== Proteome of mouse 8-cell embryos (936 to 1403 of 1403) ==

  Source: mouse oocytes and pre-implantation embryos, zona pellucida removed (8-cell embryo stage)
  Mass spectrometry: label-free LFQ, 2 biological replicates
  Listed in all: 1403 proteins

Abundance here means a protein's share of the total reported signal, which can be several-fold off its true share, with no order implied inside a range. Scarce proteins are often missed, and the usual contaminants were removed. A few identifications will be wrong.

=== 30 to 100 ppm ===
gene name	accession	description
Adsl	P54822	Adenylosuccinate lyase
Bag6	Q9Z1R2	Large proline-rich protein BAG6
Bub3	Q9WVA3	Mitotic checkpoint protein BUB3
Coasy	Q9DBL7	Bifunctional coenzyme A synthase
Crip2	Q9DCT8	Cysteine-rich protein 2
Dclk2	Q6PGN3	Serine/threonine-protein kinase DCLK2
Dnaaf5	B9EJR8	Dynein axonemal assembly factor 5
Dnajb6	O54946	DnaJ homolog subfamily B member 6
Eif3h	Q91WK2	Eukaryotic translation initiation factor 3 subunit H
Entpd6	Q3U0P5	Ectonucleoside triphosphate diphosphohydrolase 6
Fpgs	P48760	Folylpolyglutamate synthase, mitochondrial
Nme2	Q01768	Nucleoside diphosphate kinase B
Pdlim1	O70400	PDZ and LIM domain protein 1
Pex14	Q9R0A0	Peroxisomal membrane protein PEX14
Pithd1	Q8BWR2	PITH domain-containing protein 1
Ppm1a	P49443	Protein phosphatase 1A
Psmd4	O35226	26S proteasome non-ATPase regulatory subunit 4
Rab4b	Q91ZR1	Ras-related protein Rab-4B
Rab5b	P61021	Ras-related protein Rab-5B
Sfpq	Q8VIJ6	Splicing factor, proline- and glutamine-rich
Ubl4a	P21126	Ubiquitin-like protein 4A

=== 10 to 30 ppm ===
gene	accession	protein
Abcb6	Q9DC29	ATP-binding cassette sub-family B member 6
Abcd3	P55096	ATP-binding cassette sub-family D member 3
Abce1	P61222	ATP-binding cassette sub-family E member 1
Abcf3	Q8K268	ATP-binding cassette sub-family F member 3
Abhd12	Q99LR1	Lysophosphatidylserine lipase ABHD12
Acad10	Q8K370	Acyl-CoA dehydrogenase family member 10
Acadsb	Q9DBL1	Short/branched chain specific acyl-CoA dehydrogenase, mitochondrial
Acot9/Acot10	Q9R0X4	Acyl-coenzyme A thioesterase 9, mitochondrial
Adrm1	Q9JKV1	Proteasomal ubiquitin receptor ADRM1
Aimp2	Q8R010	Aminoacyl tRNA synthase complex-interacting multifunctional protein 2
Aldh16a1	Q571I9	Aldehyde dehydrogenase family 16 member A1
Amacr	O09174	Alpha-methylacyl-CoA racemase
Amdhd2	Q8JZV7	N-acetylglucosamine-6-phosphate deacetylase
Ankfy1	Q810B6	Rabankyrin-5
Ankrd44	B2RXR6	Serine/threonine-protein phosphatase 6 regulatory ankyrin repeat subunit B
Ano10	Q8BH79	Anoctamin-10
Ap2a1	P17426	AP-2 complex subunit alpha-1
Ap2s1	P62743	AP-2 complex subunit sigma
Arl6ip1	Q9JKW0	ADP-ribosylation factor-like protein 6-interacting protein 1
Atad3a	Q925I1	ATPase family AAA domain-containing protein 3A
Atg12	Q9CQY1	Ubiquitin-like protein ATG12
Atox1	O08997	Copper transport protein ATOX1
Atp1b3	P97370	Sodium/potassium-transporting ATPase subunit beta-3
Atp6v1d	P57746	V-type proton ATPase subunit D
Atp6v1f	Q9D1K2	V-type proton ATPase subunit F
Bin2	D3Z6Q9	Bridging integrator 2
Blmh	Q8R016	Bleomycin hydrolase
Bpnt1	Q9Z0S1	3'(2'),5'-bisphosphate nucleotidase 1
Brox	Q8K2Q7	BRO1 domain-containing protein BROX
C1qbp	O35658	Complement component 1 Q subcomponent-binding protein, mitochondrial
C2cd5	Q7TPS5	C2 domain-containing protein 5
Cacybp	Q9CXW3	Calcyclin-binding protein
Cad	B2RQC6	Multifunctional protein CAD
Capn1	O35350	Calpain-1 catalytic subunit
Cast	P51125	Calpastatin
Cdk5rap2	Q8K389	CDK5 regulatory subunit-associated protein 2
Cenpe	Q6RT24	Centromere-associated protein E
Chmp5	Q9D7S9	Charged multivesicular body protein 5
Cit	P49025	Citron Rho-interacting kinase
Cnot7	Q60809	CCR4-NOT transcription complex subunit 7
Cnot9	Q9JKY0	CCR4-NOT transcription complex subunit 9
Cops7b	Q8BV13	COP9 signalosome complex subunit 7b
Coro1b	Q9WUM3	Coronin-1B
Cpne1	Q8C166	Copine-1
Cpne3	Q8BT60	Copine-3
Creld2	Q9CYA0	Protein disulfide isomerase Creld2
Csad	Q9DBE0	Cysteine sulfinic acid decarboxylase
Csnk2a2	O54833	Casein kinase II subunit alpha'
Csnk2b	P67871	Casein kinase II subunit beta
Ctbp2	P56546	C-terminal-binding protein 2
Ctnna1	P26231	Catenin alpha-1
Ctnnb1	Q02248	Catenin beta-1
Cul2	Q9D4H8	Cullin-2
Dars1	Q922B2	Aspartate--tRNA ligase, cytoplasmic
Dctn1	O08788	Dynactin subunit 1
Ddx21	Q9JIK5	Nucleolar RNA helicase 2
Dhfr	P00375	Dihydrofolate reductase
Dhrs1	Q99L04	Dehydrogenase/reductase SDR family member 1
Dnajb1	Q9QYJ3	DnaJ homolog subfamily B member 1
Dnajc3	Q91YW3	DnaJ homolog subfamily C member 3
Dpm1	O70152	Dolichol-phosphate mannosyltransferase subunit 1
Dpp3	Q99KK7	Dipeptidyl peptidase 3
Dtymk	P97930	Thymidylate kinase
Dync1i2	O88487	Cytoplasmic dynein 1 intermediate chain 2
Eefsec	Q9JHW4	Selenocysteine-specific elongation factor
Eftud2	O08810	116 kDa U5 small nuclear ribonucleoprotein component
Eif2a	Q8BJW6	Eukaryotic translation initiation factor 2A
Eif2b1	Q99LC8	Translation initiation factor eIF2B subunit alpha
Eif3d	O70194	Eukaryotic translation initiation factor 3 subunit D
Eif3e	P60229	Eukaryotic translation initiation factor 3 subunit E
Eif3f	Q9DCH4	Eukaryotic translation initiation factor 3 subunit F
Eif3g	Q9Z1D1	Eukaryotic translation initiation factor 3 subunit G
Eif3m	Q99JX4	Eukaryotic translation initiation factor 3 subunit M
Eif4b	Q8BGD9	Eukaryotic translation initiation factor 4B
Eif4g2	Q62448	Eukaryotic translation initiation factor 4 gamma 2
Elac2	Q80Y81	Zinc phosphodiesterase ELAC protein 2
Epb41l2	O70318	Band 4.1-like protein 2
Farsa	Q8C0C7	Phenylalanine--tRNA ligase alpha subunit
Farsb	Q9WUA2	Phenylalanine--tRNA ligase beta subunit
Fbxo15	Q9QZN0	F-box only protein 15
Fhip1a	Q505K2	FHF complex subunit HOOK-interacting protein 1A
Gale	Q8R059	UDP-glucose 4-epimerase
Gdi1	P50396	Rab GDP dissociation inhibitor alpha
Gfus	P23591	GDP-L-fucose synthase
Gldc	Q91W43	Glycine dehydrogenase (decarboxylating), mitochondrial
Glod4	Q9CPV4	Glyoxalase domain-containing protein 4
Gltp	Q9JL62	Glycolipid transfer protein
Gmfb	Q9CQI3	Glia maturation factor beta
Gnai2	P08752	Guanine nucleotide-binding protein G(i) subunit alpha-2
Gnpnat1	Q9JK38	Glucosamine 6-phosphate N-acetyltransferase
Gorasp2	Q99JX3	Golgi reassembly-stacking protein 2
Grpel1	Q99LP6	GrpE protein homolog 1, mitochondrial
Gsta1/Gsta2	P13745	Glutathione S-transferase A1
Gstk1	Q9DCM2	Glutathione S-transferase kappa 1
Hacd3	Q8K2C9	Very-long-chain (3R)-3-hydroxyacyl-CoA dehydratase 3
Hdac6	Q9Z2V5	Protein deacetylase HDAC6
Hdlbp	Q8VDJ3	Vigilin
Hectd1	Q69ZR2	E3 ubiquitin-protein ligase HECTD1
Hmgb1	P63158	High mobility group protein B1
Hmgcs1	Q8JZK9	Hydroxymethylglutaryl-CoA synthase, cytoplasmic
Hmox2	O70252	Heme oxygenase 2
Hnrnph1	O35737	Heterogeneous nuclear ribonucleoprotein H
Hspa2	P17156	Heat shock-related 70 kDa protein 2
Huwe1	Q7TMY8	E3 ubiquitin-protein ligase HUWE1
Iah1	Q9DB29	Isoamyl acetate-hydrolyzing esterase 1 homolog
Ireb2	Q811J3	Iron-responsive element-binding protein 2
Kif11	Q6P9P6	Kinesin-like protein KIF11
Kpna3	O35344	Importin subunit alpha-4
Lactb	Q9EP89	Serine beta-lactamase-like protein LACTB, mitochondrial
Larp4	Q8BWW4	La-related protein 4
Lmnb1	P14733	Lamin-B1
Lpcat1	Q3TFD2	Lysophosphatidylcholine acyltransferase 1
Lrrc57	Q9D1G5	Leucine-rich repeat-containing protein 57
Lsm8	Q6ZWM4	U6 snRNA-associated Sm-like protein LSm8
Man2c1	Q91W89	Alpha-mannosidase 2C1
Mapk3	Q63844	Mitogen-activated protein kinase 3
Mcm4	P49717	DNA replication licensing factor MCM4
Mcm5	P49718	DNA replication licensing factor MCM5
Mcm6	P97311	DNA replication licensing factor MCM6
Me1	P06801	NADP-dependent malic enzyme
Mindy3	Q9CV28	Ubiquitin carboxyl-terminal hydrolase MINDY-3
Mlycd	Q99J39	Malonyl-CoA decarboxylase, mitochondrial
Mob1b	Q8BPB0	MOB kinase activator 1B
Mob4	Q6PEB6	MOB-like protein phocein
Mospd1	Q8VEL0	Motile sperm domain-containing protein 1
Mpst	Q99J99	3-mercaptopyruvate sulfurtransferase
Msh2	P43247	DNA mismatch repair protein Msh2
Msh6	P54276	DNA mismatch repair protein Msh6
Mtarc2	Q922Q1	Mitochondrial amidoxime reducing component 2
Mtfr2	Q8VED8	Mitochondrial fission regulator 2
Mthfd2	P18155	Bifunctional methylenetetrahydrofolate dehydrogenase/cyclohydrolase, mitochondrial
Mtx1	P47802	Metaxin-1
Naa16	Q9DBB4	N-alpha-acetyltransferase 16, NatA auxiliary subunit
Naalad2	Q9CZR2	N-acetylated-alpha-linked acidic dipeptidase 2
Nans	Q99J77	N-acetylneuraminate-9-phosphate synthase
Naxd	Q9CZ42	ATP-dependent (S)-NAD(P)H-hydrate dehydratase
Ndufa10	Q99LC3	NADH dehydrogenase [ubiquinone] 1 alpha subcomplex subunit 10, mitochondrial
Ndufa12	Q7TMF3	NADH dehydrogenase [ubiquinone] 1 alpha subcomplex subunit 12
Ndufa2	Q9CQ75	NADH dehydrogenase [ubiquinone] 1 alpha subcomplex subunit 2
Ndufa8	Q9DCJ5	NADH dehydrogenase [ubiquinone] 1 alpha subcomplex subunit 8
Ndufb10	Q9DCS9	NADH dehydrogenase [ubiquinone] 1 beta subcomplex subunit 10
Ndufb4	Q9CQC7	NADH dehydrogenase [ubiquinone] 1 beta subcomplex subunit 4
Ndufb8	Q9D6J5	NADH dehydrogenase [ubiquinone] 1 beta subcomplex subunit 8, mitochondrial
Ndufs2	Q91WD5	NADH dehydrogenase [ubiquinone] iron-sulfur protein 2, mitochondrial
Ndufv1	Q91YT0	NADH dehydrogenase [ubiquinone] flavoprotein 1, mitochondrial
Nif3l1	Q9EQ80	NIF3-like protein 1
Nit2	Q9JHW2	Omega-amidase NIT2
Nlrp9c	Q66X01	NACHT, LRR and PYD domains-containing protein 9C
Npl	Q9DCJ9	N-acetylneuraminate lyase
Nploc4	P60670	Nuclear protein localization protein 4 homolog
Nrbp1	Q99J45	Nuclear receptor-binding protein
Ntmt1	Q8R2U4	N-terminal Xaa-Pro-Lys N-methyltransferase 1
Nudt7	Q99P30	Peroxisomal coenzyme A diphosphatase NUDT7
Nup133	Q8R0G9	Nuclear pore complex protein Nup133
Nup160	Q9Z0W3	Nuclear pore complex protein Nup160
Oat	P29758	Ornithine aminotransferase, mitochondrial
Osbp	Q3B7Z2	Oxysterol-binding protein 1
Pafah1b2	Q61206	Platelet-activating factor acetylhydrolase IB subunit alpha2
Pank3	Q8R2W9	Pantothenate kinase 3
Parp4	E9PYK3	Protein mono-ADP-ribosyltransferase PARP4
Pcyox1	Q9CQF9	Prenylcysteine oxidase 1
Pdhx	Q8BKZ9	Pyruvate dehydrogenase protein X component, mitochondrial
Pdpk1	Q9Z2A0	3-phosphoinositide-dependent protein kinase 1
Phf5a	P83870	PHD finger-like domain-containing protein 5A
Pigk	Q9CXY9	GPI-anchor transamidase
Pik3cd	O35904	Phosphatidylinositol 4,5-bisphosphate 3-kinase catalytic subunit delta isoform
Pik3r4	Q8VD65	Phosphoinositide 3-kinase regulatory subunit 4
Pitpna	P53810	Phosphatidylinositol transfer protein alpha isoform
Pmm2	Q9Z2M7	Phosphomannomutase 2
Polr2e	Q80UW8	DNA-directed RNA polymerases I, II, and III subunit RPABC1
Por	P37040	NADPH--cytochrome P450 reductase
Ppih	Q9D868	Peptidyl-prolyl cis-trans isomerase H
Ppp4r1	Q8K2V1	Serine/threonine-protein phosphatase 4 regulatory subunit 1
Ppp6c	Q9CQR6	Serine/threonine-protein phosphatase 6 catalytic subunit
Prkcsh	O08795	Glucosidase 2 subunit beta
Prmt1	Q9JIF0	Protein arginine N-methyltransferase 1
Prpf8	Q99PV0	Pre-mRNA-processing-splicing factor 8
Psat1	Q99K85	Phosphoserine aminotransferase
Psmc3	O88685	26S proteasome regulatory subunit 6A
Psmd10	Q9Z2X2	26S proteasome non-ATPase regulatory subunit 10
Psmd14	O35593	26S proteasome non-ATPase regulatory subunit 14
Psmd8	Q9CX56	26S proteasome non-ATPase regulatory subunit 8
Psme3	P61290	Proteasome activator complex subunit 3
Ptbp2	Q91Z31	Polypyrimidine tract-binding protein 2
Pter	Q60866	N-acetyltaurine hydrolase
Ptpa	P58389	Serine/threonine-protein phosphatase 2A activator
Ptrhd1	D3Z4S3	Putative peptidyl-tRNA hydrolase PTRHD1
Q91V76	Q91V76	Ester hydrolase C11orf54 homolog
Rab38	Q8QZZ8	Ras-related protein Rab-38
Rab8a	P55258	Ras-related protein Rab-8A
Rabac1	Q9Z0S9	Prenylated Rab acceptor protein 1
Rbmxl1/Rbmx	Q91VM5	RNA binding motif protein, X-linked-like-1
Rcc1	Q8VE37	Regulator of chromosome condensation
Rdh11	Q9QYF1	Retinol dehydrogenase 11
Rfpl4a	Q8VH31	Ret finger protein-like 4A
Rhot2	Q8JZN7	Mitochondrial Rho GTPase 2
Rnf14	Q9JI90	E3 ubiquitin-protein ligase RNF14
Rpa2	Q62193	Replication protein A 32 kDa subunit
Rpa3	Q9CQ71	Replication protein A 14 kDa subunit
Rpl13a	P19253	Large ribosomal subunit protein uL13
Rpl19	P84099	Large ribosomal subunit protein eL19
Rpl21	O09167	Large ribosomal subunit protein eL21
Rpl27a	P14115	Large ribosomal subunit protein uL15
Rpl7	P14148	Large ribosomal subunit protein uL30
Rps2	P25444	Small ribosomal subunit protein uS5
Rps24	P62849	Small ribosomal subunit protein eS24
Rps27	Q6ZWU9	Small ribosomal subunit protein eS27
Rras2	P62071	Ras-related protein R-Ras2
Rrm1	P07742	Ribonucleoside-diphosphate reductase large subunit
Rrm2	P11157	Ribonucleoside-diphosphate reductase subunit M2
Rtn4	Q99P72	Reticulon-4
Samhd1	Q60710	Deoxynucleoside triphosphate triphosphohydrolase SAMHD1
Sbds	P70122	Ribosome maturation protein SBDS
Sec23a	Q01405	Protein transport protein Sec23A
Sec61a1	P61620	Protein transport protein Sec61 subunit alpha isoform 1
Septin7	O55131	Septin-7
Sf3b3	Q921M3	Splicing factor 3B subunit 3
Sgta	Q8BJU0	Small glutamine-rich tetratricopeptide repeat-containing protein alpha
Ski	Q60698	Ski oncogene
Slc30a3	P97441	Probable proton-coupled zinc antiporter SLC30A3
Smarca5	Q91ZW3	SWI/SNF-related matrix-associated actin-dependent regulator of chromatin subfamily A member 5
Snd1	Q78PY7	Staphylococcal nuclease domain-containing protein 1
Srprb	P47758	Signal recognition particle receptor subunit beta
Srsf1	Q6PDM2	Serine/arginine-rich splicing factor 1
Ssr4	Q62186	Translocon-associated protein subunit delta
Stbd1	Q8C7E7	Starch-binding domain-containing protein 1
Stub1	Q9WUD1	E3 ubiquitin-protein ligase CHIP
Stx8	O88983	Syntaxin-8
Suclg1	Q9WUM5	Succinate--CoA ligase [ADP/GDP-forming] subunit alpha, mitochondrial
Syngr3	Q8R191	Synaptogyrin-3
Synj1	Q8CHC4	Synaptojanin-1
Tacc2	Q9JJG0	Transforming acidic coiled-coil-containing protein 2
Tars1	Q9D0R2	Threonine--tRNA ligase 1, cytoplasmic
Tcea1	P10711	Transcription elongation factor A protein 1
Thnsl1	Q8BH55	Threonine synthase-like 1
Top1	Q04750	DNA topoisomerase 1
Top2a	Q01320	DNA topoisomerase 2-alpha
Tpm3	P21107	Tropomyosin alpha-3 chain
Tpr	F6ZDS4	Nucleoprotein TPR
Trappc3	O55013	Trafficking protein particle complex subunit 3
Trappc5	Q9CQA1	Trafficking protein particle complex subunit 5
Trim43a	Q3TL54	Tripartite motif-containing protein 43A
Trmt112	Q9DCG9	Multifunctional methyltransferase subunit TRM112-like protein
Trnt1	Q8K1J6	CCA tRNA nucleotidyltransferase 1, mitochondrial
Tsfm	Q9CZR8	Elongation factor Ts, mitochondrial
Tusc3	Q8BTV1	Dolichyl-diphosphooligosaccharide--protein glycosyltransferase subunit TUSC3
Twf1	Q91YR1	Twinfilin-1
Txn	P10639	Thioredoxin
Tyms	P07607	Thymidylate synthase
Uap1	Q91YN5	UDP-N-acetylhexosamine pyrophosphorylase
Uba3	Q8C878	NEDD8-activating enzyme E1 catalytic subunit
Ube2o	Q6ZPJ3	(E3-independent) E2 ubiquitin-conjugating enzyme UBE2O
Ube3a	O08759	Ubiquitin-protein ligase E3A
Uqcr10	Q8R1I1	Cytochrome b-c1 complex subunit 9
Uqcrfs1	Q9CR68	Cytochrome b-c1 complex subunit Rieske, mitochondrial
Uqcrh	P99028	Cytochrome b-c1 complex subunit 6, mitochondrial
Uqcrq	Q9CQ69	Cytochrome b-c1 complex subunit 8
Usp46	P62069	Ubiquitin carboxyl-terminal hydrolase 46
Usp47	Q8BY87	Ubiquitin carboxyl-terminal hydrolase 47
Vps4a	Q8VEJ9	Vacuolar protein sorting-associated protein 4A
Vti1b	O88384	Vesicle transport through interaction with t-SNAREs homolog 1B
Wnk2	Q3UH66	Serine/threonine-protein kinase WNK2
Wsb1	O54927	WD repeat and SOCS box-containing protein 1
Xpnpep1	Q6P1B1	Xaa-Pro aminopeptidase 1
Xpo5	Q924C1	Exportin-5

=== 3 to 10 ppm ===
symbol	accession	protein name
Acad9	Q8JZN5	Complex I assembly factor ACAD9, mitochondrial
Acbd7	Q9D258	Acyl-CoA-binding domain-containing protein 7
Acy1	Q99JW2	Aminoacylase-1
Agps	Q8C0I1	Alkyldihydroxyacetonephosphate synthase, peroxisomal
Aktip	Q64362	AKT-interacting protein
Anp32e	P97822	Acidic leucine-rich nuclear phosphoprotein 32 family member E
Arf6	P62331	ADP-ribosylation factor 6
Arhgap12	Q8C0D4	Rho GTPase-activating protein 12
Arpc1a	Q9R0Q6	Actin-related protein 2/3 complex subunit 1A
Aurka	P97477	Aurora kinase A
Baiap2l1	Q9DBJ3	BAR/IMD domain-containing adapter protein 2-like 1
Bola1	Q9D8S9	BolA-like protein 1
Cars1	Q9ER72	Cysteine--tRNA ligase, cytoplasmic
Cbr4	Q91VT4	3-oxoacyl-[acyl-carrier-protein] reductase
Cd2ap	Q9JLQ0	CD2-associated protein
Csde1	Q91W50	Cold shock domain-containing protein E1
Ctsb	P10605	Cathepsin B
Ctsd	P18242	Cathepsin D
Cul5	Q9D5V5	Cullin-5
Cyfip1	Q7TMB8	Cytoplasmic FMR1-interacting protein 1
Dera	Q91YP3	Deoxyribose-phosphate aldolase
Dhodh	O35435	Dihydroorotate dehydrogenase (quinone), mitochondrial
Dnajc11	Q5U458	DnaJ homolog subfamily C member 11
Dnm2	P39054	Dynamin-2
Dop1b	Q3UHQ6	Protein DOP1B
Dpcd	Q8BPA8	Protein DPCD
Drg2	Q9QXB9	Developmentally-regulated GTP-binding protein 2
Efl1	Q8C0D5	Elongation factor-like GTPase 1
Eif5b	Q05D44	Eukaryotic translation initiation factor 5B
Erlin2/Erlin1	Q8BFZ9	Erlin-2
Exoc1	Q8R3S6	Exocyst complex component 1
Fasn	P19096	Fatty acid synthase
Fdps	Q920E5	Farnesyl pyrophosphate synthase
Fermt2	Q8CIB5	Fermitin family homolog 2
Flii	Q9JJ28	Protein flightless-1 homolog
Fmnl3	Q6ZPF4	Formin-like protein 3
Fnta	Q61239	Protein farnesyltransferase/geranylgeranyltransferase type-1 subunit alpha
Ftl1	P29391	Ferritin light chain 1
Fyco1	Q8VDC1	FYVE and coiled-coil domain-containing protein 1
Galk1	Q9R0N0	Galactokinase
Gnas	P63094	Guanine nucleotide-binding protein G(s) subunit alpha isoforms short
Golga2	Q921M4	Golgin subfamily A member 2
Golph3	Q9CRA5	Golgi phosphoprotein 3
Gstz1	Q9WVL0	Maleylacetoacetate isomerase
H1-1	P43275	Histone H1.1
Hdhd2	Q3UGR5	Haloacid dehalogenase-like hydrolase domain-containing protein 2
Hdhd5	Q91WM2	Haloacid dehalogenase-like hydrolase domain-containing 5
Hmbs	P22907	Porphobilinogen deaminase
Hnrnpa0	Q9CX86	Heterogeneous nuclear ribonucleoprotein A0
Hnrnpl	Q8R081	Heterogeneous nuclear ribonucleoprotein L
Hras/Kras	Q61411	GTPase HRas
Hsdl2	Q2TPA8	Hydroxysteroid dehydrogenase-like protein 2
Hspbp1	Q99P31	Hsp70-binding protein 1
Idi1	P58044	Isopentenyl-diphosphate Delta-isomerase 1
Iscu	Q9D7P6	Iron-sulfur cluster assembly enzyme ISCU
Kcmf1	Q80UY2	E3 ubiquitin-protein ligase KCMF1
Khsrp	Q3U0V1	Far upstream element-binding protein 2
Kif2a	P28740	Kinesin-like protein KIF2A
Kpna4	O35343	Importin subunit alpha-3
Kpna7	C0LLJ0	Importin subunit alpha-8
Lrpprc	Q6PB66	Leucine-rich PPR motif-containing protein, mitochondrial
Lztfl1	Q9JHQ5	Leucine zipper transcription factor-like protein 1
Mad2l1bp	Q9DCX1	MAD2L1-binding protein
Mcm7	Q61881	DNA replication licensing factor MCM7
Mia2	Q91ZV0	Melanoma inhibitory activity protein 2
Mrps30	Q9D0G0	Large ribosomal subunit protein mL65
Mt2	P02798	Metallothionein-2
Mtr	A6H5Y3	Methionine synthase
Mtrex	Q9CZU3	Exosome RNA helicase MTR4
Nat10	Q8K224	RNA cytidine acetyltransferase
Ndufa11	Q9D8B4	NADH dehydrogenase [ubiquinone] 1 alpha subcomplex subunit 11
Ndufa9	Q9DC69	NADH dehydrogenase [ubiquinone] 1 alpha subcomplex subunit 9, mitochondrial
Ndufb7	Q9CR61	NADH dehydrogenase [ubiquinone] 1 beta subcomplex subunit 7
Ndufs8	Q8K3J1	NADH dehydrogenase [ubiquinone] iron-sulfur protein 8, mitochondrial
Nek3	Q9R0A5	Serine/threonine-protein kinase Nek3
Nhlrc2	Q8BZW8	NHL repeat-containing protein 2
Nolc1	E9Q5C9	Nucleolar and coiled-body phosphoprotein 1
Nomo1	Q6GQT9	BOS complex subunit NOMO1
Nop2	Q922K7	28S rRNA (cytosine-C(5))-methyltransferase
Nup107	Q8BH74	Nuclear pore complex protein Nup107
Nup214	Q80U93	Nuclear pore complex protein Nup214
Nup62	Q63850	Nuclear pore glycoprotein p62
Nup98	Q6PFD9	Nuclear pore complex protein Nup98-Nup96
Ogt	Q8CGY8	UDP-N-acetylglucosamine--peptide N-acetylglucosaminyltransferase 110 kDa subunit
Oog2	Q7TPX8	Oogenesin-2
Otud6b	Q8K2H2	Deubiquitinase OTUD6B
Oxct1	Q9D0K2	Succinyl-CoA:3-ketoacid coenzyme A transferase 1, mitochondrial
Oxsr1	Q6P9R2	Serine/threonine-protein kinase OSR1
Pcbd2	Q9CZL5	Pterin-4-alpha-carbinolamine dehydratase 2
Pdcd6	P12815	Programmed cell death protein 6
Pdpr	Q7TSQ8	Pyruvate dehydrogenase phosphatase regulatory subunit, mitochondrial
Pex6	Q99LC9	Peroxisomal ATPase PEX6
Pik3c3	Q6PF93	Phosphatidylinositol 3-kinase catalytic subunit type 3
Pkp1	P97350	Plakophilin-1
Pmpca	Q9DC61	Mitochondrial-processing peptidase subunit alpha
Polr1c	P52432	DNA-directed RNA polymerases I and III subunit RPAC1
Ppp2r2a	Q6P1F6	Serine/threonine-protein phosphatase 2A 55 kDa regulatory subunit B alpha isoform
Ppp4c	P97470	Serine/threonine-protein phosphatase 4 catalytic subunit
Preb	Q9WUQ2	Guanine nucleotide-exchange factor SEC12
Prkaca	P05132	cAMP-dependent protein kinase catalytic subunit alpha
Prkag1	O54950	5'-AMP-activated protein kinase subunit gamma-1
Ptrh2	Q8R2Y8	Peptidyl-tRNA hydrolase 2, mitochondrial
Rab32	Q9CZE3	Ras-related protein Rab-32
Rangap1	P46061	Ran GTPase-activating protein 1
Rnh1	Q91VI7	Ribonuclease inhibitor
Rock1	P70335	Rho-associated protein kinase 1
Rpl37a	P61514	Large ribosomal subunit protein eL43
Rps6	P62754	Small ribosomal subunit protein eS6
RtcA	Q9D7H3	RNA 3'-terminal phosphate cyclase
Sbno1	Q689Z5	Protein strawberry notch homolog 1
Scfd2	Q8BTY8	Sec1 family domain-containing protein 2
Scyl2	Q8CFE4	SCY1-like protein 2
Senp8	Q9D2Z4	Sentrin-specific protease 8
Sf3b1	Q99NB9	Splicing factor 3B subunit 1
Sil1	Q9EPK6	Nucleotide exchange factor SIL1
Skic8	Q9ERF3	Superkiller complex protein 8
Slc12a7	Q9WVL3	Solute carrier family 12 member 7
Slc3a2	P10852	Amino acid transporter heavy chain SLC3A2
Smc4	Q8CG47	Structural maintenance of chromosomes protein 4
Snrnp200	Q6P4T2	U5 small nuclear ribonucleoprotein 200 kDa helicase
Spag1	Q80ZX8	Sperm-associated antigen 1
Srp14	P16254	Signal recognition particle 14 kDa protein
Srpk1	O70551	SRSF protein kinase 1
Ssb	P32067	Lupus La protein homolog
Ssbp1	Q9CYR0	Single-stranded DNA-binding protein, mitochondrial
Stag2	O35638	Cohesin subunit SA-2
Stt3b	Q3TDQ1	Dolichyl-diphosphooligosaccharide--protein glycosyltransferase subunit STT3B
Supt5h	O55201	Transcription elongation factor SPT5
Tax1bp1	Q3UKC1	Tax1-binding protein 1 homolog
Tbcc	Q8VCN9	Tubulin-specific chaperone C
Tcl1b3	P56842	Protein TCL1B3
Them4	Q3UUI3	Acyl-coenzyme A thioesterase THEM4
Tm9sf3	Q9ET30	Transmembrane 9 superfamily member 3
Tm9sf4	Q8BH24	Transmembrane 9 superfamily member 4
Tmem126a	Q9D8Y1	Transmembrane protein 126A
Tnpo3	Q6P2B1	Transportin-3
Tra2b	P62996	Transformer-2 protein homolog beta
Trappc1	Q5NCF2	Trafficking protein particle complex subunit 1
Trappc12	Q8K2L8	Trafficking protein particle complex subunit 12
Trappc6b	Q9D289	Trafficking protein particle complex subunit 6B
Trip13	Q3UA06	Pachytene checkpoint protein 2 homolog
Txlna	Q6PAM1	Alpha-taxilin
U2af1/U2af1l4	Q9D883	Splicing factor U2AF 35 kDa subunit
Ube2c	Q9D1C1	Ubiquitin-conjugating enzyme E2 C
Ube4b	Q9ES00	Ubiquitin conjugation factor E4 B
Ubr2	Q6WKZ8	E3 ubiquitin-protein ligase UBR2
Uqcc1	Q9CWU6	Ubiquinol-cytochrome c reductase complex assembly factor 1
Usp30	Q3UN04	Ubiquitin carboxyl-terminal hydrolase 30
Vamp4	O70480	Vesicle-associated membrane protein 4
Vars1	Q9Z1Q9	Valine--tRNA ligase
Wdr20	Q9D5R2	WD repeat-containing protein 20
Wipi2	Q80W47	WD repeat domain phosphoinositide-interacting protein 2
Zfp57	Q8C6P8	Zinc finger protein 57
Znf622	Q91VY9	Cytoplasmic 60S subunit biogenesis factor ZNF622
Znrd2	P56873	Protein ZNRD2
Zwilch	Q8R060	Protein zwilch homolog

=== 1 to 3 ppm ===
gene	protein id	protein name
Anxa5	P48036	Annexin A5
Ap3m1/Ap3m2	Q9JKC8	AP-3 complex subunit mu-1
Cpsf6	Q6NVF9	Cleavage and polyadenylation specificity factor subunit 6
Csnk1a1	Q8BK63	Casein kinase I isoform alpha
Dctpp1	Q9QY93	dCTP pyrophosphatase 1
Flna	Q8BTM8	Filamin-A
Fntb	Q8K2I1	Protein farnesyltransferase subunit beta
Gcn1	E9PVA8	Stalled ribosome sensor GCN1
Mapk8	Q91Y86	Mitogen-activated protein kinase 8
Mcat	Q8R3F5	Malonyl-CoA-acyl carrier protein transacylase, mitochondrial
Mrpl10	Q3TBW2	Large ribosomal subunit protein uL10m
Myo1c	Q9WTI7	Unconventional myosin-Ic
Naprt	Q8CC86	Nicotinate phosphoribosyltransferase
Pelo	Q80X73	Protein pelota homolog
Pex1	Q5BL07	Peroxisomal ATPase PEX1
Pex19	Q8VCI5	Peroxisomal biogenesis factor 19
Psmb7	P70195	Proteasome subunit beta type-7
Sf3b6	P59708	Splicing factor 3B subunit 6
Stx18	Q8VDS8	Syntaxin-18
Ufl1	Q8CCJ3	E3 UFM1-protein ligase 1
Vipas39	Q8BGQ1	Spermatogenesis-defective protein 39 homolog
Vps50	Q8CI71	Syndetin
Washc4	Q3UMB9	WASH complex subunit 4

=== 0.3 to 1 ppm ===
gene	accession	description
Dennd4c	A6H8H2	DENN domain-containing protein 4C
Htt	P42859	Huntingtin
Pdp1	Q3UV70	[Pyruvate dehydrogenase [acetyl-transferring]]-phosphatase 1, mitochondrial